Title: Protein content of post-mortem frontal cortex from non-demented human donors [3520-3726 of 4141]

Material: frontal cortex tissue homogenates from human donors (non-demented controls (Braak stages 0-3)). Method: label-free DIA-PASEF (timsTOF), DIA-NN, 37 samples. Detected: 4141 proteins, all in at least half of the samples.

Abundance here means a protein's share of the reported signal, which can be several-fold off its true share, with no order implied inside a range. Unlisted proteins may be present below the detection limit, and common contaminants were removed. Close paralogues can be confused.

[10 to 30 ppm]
  ACADL
  ACE
  ACSS2
  ADGRB1
  ADSL
  AFM
  AGAP2
  AIDA
  ALG9
  ANO8
  ANPEP
  APOC3
  ARFGEF1
  ARHGAP32
  ARHGAP35
  ARMC10
  ARMH3
  ASPHD1
  ATG4B
  ATP5IF1
  BAG4
  BCAS3
  BCKDK
  BID
  BOLA3
  BRINP2
  C1S
  CACNA1C
  CACNG7
  CAMSAP2
  CASTOR2
  CBFB
  CCDC136
  CD151
  CD55
  CDADC1
  CEP170
  CNBP
  CNTFR
  COA7
  COL12A1
  COX19
  CTBS
  CTNNA1
  CYP4F11
  DCAF7
  DCC
  DGUOK
  DIRAS1
  DNAJC13
  DOCK9
  DPM3
  DYSF
  EEF1E1
  EMC8
  EML4
  ENTPD1
  EPHB6
  EPM2A
  EPM2AIP1
  FAM185A
  FBP1
  FKBP15
  FLAD1
  FMR1
  FOLR2
  FUBP3
  GBF1
  GFER
  GGT1
  GLDC
  GOLIM4
  GOLM2
  GOLPH3
  GRIA1
  GRM4
  HACE1
  HDAC6
  HNRNPA0
  IGHG4
  IGLV1-47
  ILKAP
  IPO9
  ITGAM
  ITM2C
  ITPKA
  JOSD2
  KCTD21
  KHDRBS3
  KIAA1549L
  KXD1
  LAMA2
  LAMTOR4
  LMAN2L
  LPCAT2
  LRRC8D
  LRRTM2
  LSM8
  LXN
  MAGI3
  MAN2B2
  MBNL2
  MFGE8
  MGST1
  MINDY3
  MMAA
  MMGT1
  MPP3
  MPP7
  MRPL27
  MRPL46
  MRPL47
  MRPS23
  MRPS25
  MSI2
  MT3
  MTA2
  MX1
  MYADM
  NEDD4L
  NGB
  NIBAN2
  NLGN4X
  NRIP2
  NTRK3
  NUDT12
  NUP155
  NUP58
  OXSR1
  PAXX
  PBDC1
  PCLO
  PDK1
  PDLIM1
  PEX19
  PKIG
  PNPT1
  POGLUT3
  POLDIP2
  PPTC7
  PRKAA1
  PRKAR1B
  PRKG1
  PRPF6
  PRTFDC1
  PSMB10
  PTBP2
  PTGS1
  RAB15
  RAB3GAP2
  RAB9A
  REEP6
  RIMS1
  RPAP3
  RPS27A
  RRAS2
  SEPHS1
  SERINC1
  SERPINH1
  SETD3
  SGCD
  SHANK1
  SHROOM2
  SLC25A14
  SLC4A3
  SLC6A7
  SLC7A1
  SLMAP
  SMARCC2
  SNPH
  SNRNP200
  SNX18
  SORBS2
  SPON1
  SPTLC1
  SRSF9
  SYT5
  TATDN3
  TBXAS1
  TCERG1
  TCOF1
  TIMMDC1
  TMEM178B
  TMEM222
  TMEM245
  TOMM22
  TSC2
  TTBK1
  TTC19
  TUBGCP2
  TXNL4A
  U2SURP
  UBQLN4
  ULK3
  UPF1
  VAMP5
  VAMP7
  VASP
  VMA22
  VPS13D
  VPS4A
  VWA8
  WDR81
  WDR82
  XRN2
  ZFR
  ZNRD2